# At3g55140 Pectate lyase in Arabidopsis thaliana [AT3G55140]

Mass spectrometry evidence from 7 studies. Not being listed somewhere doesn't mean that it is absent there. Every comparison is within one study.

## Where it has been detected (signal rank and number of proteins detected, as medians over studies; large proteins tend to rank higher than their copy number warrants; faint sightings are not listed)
  leaf epidermis | rank 1900 of 3700 (1 study)
  seed | rank 3200 of 7800 (1 study)
  seedling | rank 3400 of 6800 (1 study)
  root | rank 4300 of 7100 (2 studies, 3900 to 4700)
  whole plant | rank 6500 of 10000 (1 study)

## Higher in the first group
  Arabidopsis thaliana Col-0 plants; nitrogen starvation vs control with nitrogen: 1.7-fold (n=4)
  Arabidopsis thaliana plants; nitrogen starvation vs control with nitrogen, in atg5 knockout: 6.1-fold (n=4)
  Arabidopsis thaliana plants; nitrogen starvation vs control with nitrogen, in atg7 knockout: 7.4-fold (n=4)